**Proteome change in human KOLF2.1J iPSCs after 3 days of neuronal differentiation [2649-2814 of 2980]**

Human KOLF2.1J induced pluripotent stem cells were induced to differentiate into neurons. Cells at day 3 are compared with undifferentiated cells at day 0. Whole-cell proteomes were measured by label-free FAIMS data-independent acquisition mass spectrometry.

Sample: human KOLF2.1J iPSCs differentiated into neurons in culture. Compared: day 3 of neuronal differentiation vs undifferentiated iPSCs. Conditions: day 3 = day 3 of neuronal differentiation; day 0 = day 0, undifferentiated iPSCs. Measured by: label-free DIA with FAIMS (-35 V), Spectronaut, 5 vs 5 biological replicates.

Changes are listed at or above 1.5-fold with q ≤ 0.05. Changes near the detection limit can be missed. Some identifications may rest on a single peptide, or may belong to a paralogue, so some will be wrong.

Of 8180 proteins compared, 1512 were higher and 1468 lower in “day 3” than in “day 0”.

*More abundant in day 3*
• ZBTB40 Zinc finger and BTB domain-containing protein 40 [Q9NUA8]: 1.6x, 5/5 agree
• RNASEH2B Ribonuclease H2 subunit B [Q5TBB1]: 1.6x, 5/5 agree
• SETD5 Histone-lysine N-methyltransferase SETD5 [Q9C0A6]: 1.6x, 5/5 agree
• LIMA1 LIM domain and actin-binding protein 1 [Q9UHB6]: 1.6x, 5/5 agree
• NXN Nucleoredoxin [Q6DKJ4]: 1.6x, 5/5 agree
• NXT1 NTF2-related export protein 1 [Q9UKK6]: 1.6x, 5/5 agree
• STK32C Serine/threonine-protein kinase 32C [Q86UX6]: 1.6x, 5/5 agree
• UGGT1 UDP-glucose:glycoprotein glucosyltransferase 1 [Q9NYU2]: 1.6x, 5/5 agree
• SNX13 Sorting nexin-13 [Q9Y5W8]: 1.6x, 4/4 agree
• MTCH2 Mitochondrial carrier homolog 2 [Q9Y6C9]: 1.6x, 5/5 agree
• NR6A1 Nuclear receptor subfamily 6 group A member 1 [Q15406]: 1.6x, 5/5 agree
• COQ6 Ubiquinone biosynthesis monooxygenase COQ6, mitochondrial [Q9Y2Z9]: 1.6x, 5/5 agree
• GGH Gamma-glutamyl hydrolase [Q92820]: 1.6x, 5/5 agree
• FRMD4A FERM domain-containing protein 4A [Q9P2Q2]: 1.6x, 5/5 agree
• CDK8 Cyclin-dependent kinase 8 [P49336]: 1.6x, 5/5 agree
• VRK1 Serine/threonine-protein kinase VRK1 [Q99986]: 1.6x, 5/5 agree
• COL4A2 Collagen alpha-2(IV) chain [P08572]: 1.6x, 5/5 agree
• FAM50A Protein FAM50A [Q14320]: 1.6x, 5/5 agree
• ZNF148 Zinc finger protein 148 [Q9UQR1]: 1.6x, 5/5 agree
• TMTC2 Protein O-mannosyl-transferase TMTC2 [Q8N394]: 1.6x, 5/5 agree
• GTPBP6 Putative GTP-binding protein 6 [O43824]: 1.6x, 5/5 agree
• ALDH4A1 Delta-1-pyrroline-5-carboxylate dehydrogenase, mitochondrial [P30038]: 1.6x, 5/5 agree
• CENPVL3 Centromere protein V-like protein 3 [A0A0U1RRI6]: 1.6x, 5/5 agree
• CCDC71L Coiled-coil domain-containing protein 71L [Q8N9Z2]: 1.6x, 5/5 agree
• PDIA6 Protein disulfide-isomerase A6 [Q15084]: 1.6x, 5/5 agree
• DEPDC5 GATOR1 complex protein DEPDC5 [O75140]: 1.6x, 5/5 agree
• RLF Zinc finger protein Rlf [Q13129]: 1.6x, 5/5 agree
• LIN28B Lin-28 homolog B [A0A1B0GVD3]: 1.6x, 5/5 agree
• WDR91 WD repeat-containing protein 91 [A4D1P6]: 1.6x, 5/5 agree
• TRAPPC9 Trafficking protein particle complex subunit 9 [Q96Q05]: 1.6x, 5/5 agree
• PPFIA3 Liprin-alpha-3 [O75145]: 1.6x, 5/5 agree
• TGFBRAP1 Transforming growth factor-beta receptor-associated protein 1 [Q8WUH2]: 1.6x, 5/5 agree
• DAAM1 Disheveled-associated activator of morphogenesis 1 [Q9Y4D1]: 1.6x, 5/5 agree
• LRCH2 Leucine-rich repeat and calponin homology domain-containing protein 2 [Q5VUJ6]: 1.6x, 5/5 agree
• PRDX1 Peroxiredoxin-1 [Q06830]: 1.6x, 5/5 agree
• ZBED1 E3 SUMO-protein ligase ZBED1 [O96006]: 1.6x, 5/5 agree
• VPS39 Vam6/Vps39-like protein [Q96JC1]: 1.6x, 5/5 agree
• SESTD1 SEC14 domain and spectrin repeat-containing protein 1 [Q86VW0]: 1.6x, 5/5 agree
• CAPN7 Calpain-7 [Q9Y6W3]: 1.6x, 5/5 agree
• LAMC1 Laminin subunit gamma-1 [P11047]: 1.6x, 5/5 agree
• COX17 Cytochrome c oxidase copper chaperone [Q14061]: 1.6x, 5/5 agree
• CLK1 Dual specificity protein kinase CLK1 [P49759]: 1.6x, 5/5 agree
• HELZ2 3'-5' exoribonuclease HELZ2 [Q9BYK8]: 1.6x, 5/5 agree
• SENP1 Sentrin-specific protease 1 [Q9P0U3]: 1.6x, 5/5 agree
• IMPA1 Inositol monophosphatase 1 [P29218]: 1.6x, 5/5 agree
• GLS Glutaminase kidney isoform, mitochondrial [O94925]: 1.6x, 5/5 agree
• ALG2 Alpha-1,3/1,6-mannosyltransferase ALG2 [Q9H553]: 1.6x, 5/5 agree
• SUGP2 SURP and G-patch domain-containing protein 2 [Q8IX01]: 1.6x, 5/5 agree
• PCDHB2 Protocadherin beta-2 [Q9Y5E7]: 1.6x, 5/5 agree
• MPP2 MAGUK p55 subfamily member 2 [Q14168]: 1.6x, 5/5 agree
• MTR Methionine synthase [Q99707]: 1.6x, 5/5 agree
• DYRK1A Dual specificity tyrosine-phosphorylation-regulated kinase 1A [Q13627]: 1.6x, 5/5 agree
• GPSM1 G-protein-signaling modulator 1 [A0A0A0MSK4]: 1.6x, 5/5 agree
• RAPGEF1 Rap guanine nucleotide exchange factor 1 [Q13905]: 1.6x, 5/5 agree
• SNF8 Vacuolar-sorting protein SNF8 [Q96H20]: 1.6x, 5/5 agree
• JAGN1 Protein jagunal homolog 1 [Q8N5M9]: 1.6x, 5/5 agree
• SLC41A3 Solute carrier family 41 member 3 [Q96GZ6]: 1.6x, 4/5 agree
• LMF1 Lipase maturation factor 1 [Q96S06]: 1.6x, 5/5 agree
• VPS16 Vacuolar protein sorting-associated protein 16 homolog [Q9H269]: 1.6x, 5/5 agree
• WDR11 WD repeat-containing protein 11 [Q9BZH6]: 1.6x, 5/5 agree
• MCCC1 Methylcrotonoyl-CoA carboxylase subunit alpha, mitochondrial [Q96RQ3]: 1.6x, 5/5 agree
• SLC27A4 Long-chain fatty acid transport protein 4 [Q6P1M0]: 1.6x, 5/5 agree
• CELF2 CUGBP Elav-like family member 2 [A0A0J9YXJ0]: 1.6x, 5/5 agree
• ZNF608 Zinc finger protein 608 [Q9ULD9]: 1.6x, 5/5 agree
• MAP2K3 Dual specificity mitogen-activated protein kinase kinase 3 [P46734]: 1.6x, 5/5 agree
• SMC6 Structural maintenance of chromosomes protein 6 [Q96SB8]: 1.6x, 5/5 agree
• PLCD3 1-phosphatidylinositol 4,5-bisphosphate phosphodiesterase delta-3 [Q8N3E9]: 1.6x, 5/5 agree
• LCMT2 tRNA wybutosine-synthesizing protein 4 [O60294]: 1.6x, 5/5 agree
• TEAD3 Transcriptional enhancer factor TEF-5 [Q99594]: 1.6x, 5/5 agree
• SHPRH E3 ubiquitin-protein ligase SHPRH [Q149N8]: 1.6x, 5/5 agree
• XPC DNA repair protein complementing XP-C cells [Q01831]: 1.6x, 5/5 agree
• COL6A1 Collagen alpha-1(VI) chain [P12109]: 1.6x, 5/5 agree
• GSTZ1 Maleylacetoacetate isomerase [A0A0A0MR33]: 1.6x, 5/5 agree
• PLOD1 Procollagen-lysine,2-oxoglutarate 5-dioxygenase 1 [Q02809]: 1.6x, 5/5 agree
• PPM1D Protein phosphatase 1D [O15297]: 1.6x, 5/5 agree
• SMARCB1 SWI/SNF-related matrix-associated actin-dependent regulator of chromatin subfamily B member 1 [Q12824]: 1.6x, 5/5 agree
• DICER1 Endoribonuclease Dicer [Q9UPY3]: 1.6x, 5/5 agree
• RP2 Protein XRP2 [O75695]: 1.6x, 5/5 agree
• MRE11 Double-strand break repair protein MRE11 [P49959]: 1.6x, 5/5 agree
• DBN1 Drebrin [Q16643]: 1.6x, 5/5 agree
• NID1 Nidogen-1 [P14543]: 1.6x, 5/5 agree
• KIAA1217 Sickle tail protein homolog [Q5T5P2]: 1.6x, 5/5 agree
• HDGFL3 Hepatoma-derived growth factor-related protein 3 [Q9Y3E1]: 1.6x, 5/5 agree

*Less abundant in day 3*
• RABGAP1L Rab GTPase-activating protein 1-like [Q5R372]: 1.6x, 5/5 agree
• DNAJB5 DnaJ homolog subfamily B member 5 [O75953]: 1.6x, 5/5 agree
• CPZ Carboxypeptidase Z [Q66K79]: 1.6x, 4/5 agree
• TTI2 TELO2-interacting protein 2 [Q6NXR4]: 1.6x, 5/5 agree
• FADD FAS-associated death domain protein [Q13158]: 1.6x, 5/5 agree
• CACNA2D2 Voltage-dependent calcium channel subunit alpha-2/delta-2 [Q9NY47]: 1.6x, 5/5 agree
• SPAST Spastin [Q9UBP0]: 1.6x, 5/5 agree
• PPAT Amidophosphoribosyltransferase [Q06203]: 1.6x, 5/5 agree
• FASN Fatty acid synthase [P49327]: 1.6x, 5/5 agree
• UGCG Ceramide glucosyltransferase [Q16739]: 1.6x, 5/5 agree
• TMF1 TATA element modulatory factor [P82094]: 1.6x, 5/5 agree
• CARHSP1 Calcium-regulated heat-stable protein 1 [Q9Y2V2]: 1.6x, 5/5 agree
• FRMD8 FERM domain-containing protein 8 [Q9BZ67]: 1.6x, 5/5 agree
• BMPR1A Bone morphogenetic protein receptor type-1A [P36894]: 1.6x, 5/5 agree
• ANO10 Anoctamin-10 [Q9NW15]: 1.6x, 5/5 agree
• ANKLE2 Ankyrin repeat and LEM domain-containing protein 2 [Q86XL3]: 1.6x, 5/5 agree
• UPF2 Regulator of nonsense transcripts 2 [Q9HAU5]: 1.6x, 5/5 agree
• MTA3 Metastasis-associated protein MTA3 [Q9BTC8]: 1.6x, 5/5 agree
• RPLP2 Large ribosomal subunit protein P2 [P05387]: 1.6x, 5/5 agree
• UBR2 E3 ubiquitin-protein ligase UBR2 [Q8IWV8]: 1.6x, 5/5 agree
• MAZ Myc-associated zinc finger protein [P56270]: 1.6x, 5/5 agree
• C11orf98 Uncharacterized protein C11orf98 [E9PRG8]: 1.6x, 5/5 agree
• PCYT1B Choline-phosphate cytidylyltransferase B [Q9Y5K3]: 1.6x, 5/5 agree
• CD2AP CD2-associated protein [Q9Y5K6]: 1.6x, 4/5 agree
• DCBLD2 Discoidin, CUB and LCCL domain-containing protein 2 [Q96PD2]: 1.6x, 5/5 agree
• ELP2 Elongator complex protein 2 [Q6IA86]: 1.6x, 5/5 agree
• APEH Acylamino-acid-releasing enzyme [P13798]: 1.6x, 5/5 agree
• PDSS2 All trans-polyprenyl-diphosphate synthase PDSS2 [Q86YH6]: 1.6x, 5/5 agree
• RNF10 E3 ubiquitin-protein ligase RNF10 [Q8N5U6]: 1.6x, 5/5 agree
• CERS2 Ceramide synthase 2 [Q96G23]: 1.6x, 5/5 agree
• RPL39/RPL39P5 Large ribosomal subunit protein eL39 [P62891]: 1.6x, 5/5 agree
• ELK1 ETS domain-containing protein Elk-1 [P19419]: 1.6x, 3/3 agree
• RHOG Rho-related GTP-binding protein RhoG [P84095]: 1.6x, 5/5 agree
• ENAH Protein enabled homolog [Q8N8S7]: 1.6x, 5/5 agree
• UTP14A U3 small nucleolar RNA-associated protein 14 homolog A [Q9BVJ6]: 1.6x, 5/5 agree
• IFT81 Intraflagellar transport protein 81 homolog [Q8WYA0]: 1.6x, 5/5 agree
• TBC1D4 TBC1 domain family member 4 [O60343]: 1.6x, 5/5 agree
• SLC4A2 Anion exchange protein 2 [P04920]: 1.6x, 5/5 agree
• CSRP2 Cysteine and glycine-rich protein 2 [Q16527]: 1.6x, 5/5 agree
• OPLAH 5-oxoprolinase [O14841]: 1.6x, 5/5 agree
• SRF Serum response factor [P11831]: 1.6x, 5/5 agree
• HSD17B4 Peroxisomal multifunctional enzyme type 2 [P51659]: 1.6x, 5/5 agree
• PACSIN2 Protein kinase C and casein kinase substrate in neurons protein 2 [Q9UNF0]: 1.6x, 5/5 agree
• ITGA5 Integrin alpha-5 [P08648]: 1.6x, 5/5 agree
• SLC25A19 Mitochondrial thiamine pyrophosphate carrier [Q9HC21]: 1.6x, 5/5 agree
• NME1-NME2 Nucleoside diphosphate kinase [Q32Q12]: 1.6x, 5/5 agree
• KLF16 Krueppel-like factor 16 [Q9BXK1]: 1.6x, 5/5 agree
• TMEM87A Transmembrane protein 87A [Q8NBN3]: 1.6x, 5/5 agree
• PHKG2 Phosphorylase b kinase gamma catalytic chain, liver/testis isoform [P15735]: 1.6x, 5/5 agree
• CNTNAP2 Contactin-associated protein-like 2 [Q9UHC6]: 1.6x, 5/5 agree
• NPHP3 Nephrocystin-3 [Q7Z494]: 1.6x, 5/5 agree
• EFL1 Elongation factor-like GTPase 1 [Q7Z2Z2]: 1.5x, 5/5 agree
• ZFYVE21 Zinc finger FYVE domain-containing protein 21 [Q9BQ24]: 1.5x, 5/5 agree
• DCP1B mRNA-decapping enzyme 1B [Q8IZD4]: 1.5x, 5/5 agree
• NPC2 NPC intracellular cholesterol transporter 2 [P61916]: 1.5x, 5/5 agree
• RIC8B Chaperone Ric-8B [Q9NVN3]: 1.5x, 5/5 agree
• KLHL26 Kelch-like protein 26 [Q53HC5]: 1.5x, 5/5 agree
• LARP1 La-related protein 1 [Q6PKG0]: 1.5x, 5/5 agree
• TTC38 Tetratricopeptide repeat protein 38 [Q5R3I4]: 1.5x, 5/5 agree
• ATIC Bifunctional purine biosynthesis protein ATIC [P31939]: 1.5x, 5/5 agree
• RPLP0 Large ribosomal subunit protein uL10 [P05388]: 1.5x, 5/5 agree
• PIK3C2A Phosphatidylinositol 4-phosphate 3-kinase C2 domain-containing subunit alpha [O00443]: 1.5x, 5/5 agree
• PPM1G Protein phosphatase 1G [O15355]: 1.5x, 5/5 agree
• IDE Insulin-degrading enzyme [P14735]: 1.5x, 5/5 agree
• EARS2 Nondiscriminating glutamyl-tRNA synthetase EARS2, mitochondrial [Q5JPH6]: 1.5x, 5/5 agree
• DCP2 m7GpppN-mRNA hydrolase [Q8IU60]: 1.5x, 5/5 agree
• ABCC4 ATP-binding cassette sub-family C member 4 [O15439]: 1.5x, 5/5 agree
• WWP2 NEDD4-like E3 ubiquitin-protein ligase WWP2 [O00308]: 1.5x, 5/5 agree
• YBX1 Y-box-binding protein 1 [P67809]: 1.5x, 5/5 agree
• ETNK1 ethanolamine kinase [H0YH69]: 1.5x, 5/5 agree
• FBXL19 F-box/LRR-repeat protein 19 [Q6PCT2]: 1.5x, 5/5 agree
• HMCES Abasic site processing protein HMCES [Q96FZ2]: 1.5x, 5/5 agree
• C2CD2 C2 domain-containing protein 2 [Q9Y426]: 1.5x, 5/5 agree
• NQO2 Ribosyldihydronicotinamide dehydrogenase [quinone] [P16083]: 1.5x, 5/5 agree
• PRMT1 Protein arginine N-methyltransferase 1 [Q99873]: 1.5x, 5/5 agree
• SRPK1 SRSF protein kinase 1 [Q96SB4]: 1.5x, 5/5 agree
• MARK2 Serine/threonine-protein kinase MARK2 [Q7KZI7]: 1.5x, 5/5 agree
• RPS19 Small ribosomal subunit protein eS19 [P39019]: 1.5x, 5/5 agree
• STON2 Stonin-2 [Q8WXE9]: 1.5x, 5/5 agree
• WDR36 WD repeat-containing protein 36 [Q8NI36]: 1.5x, 5/5 agree
• RPSA Small ribosomal subunit protein uS2 [P08865]: 1.5x, 5/5 agree
• ANKRD52 Serine/threonine-protein phosphatase 6 regulatory ankyrin repeat subunit C [Q8NB46]: 1.5x, 5/5 agree
• TOP2A DNA topoisomerase 2-alpha [P11388]: 1.5x, 5/5 agree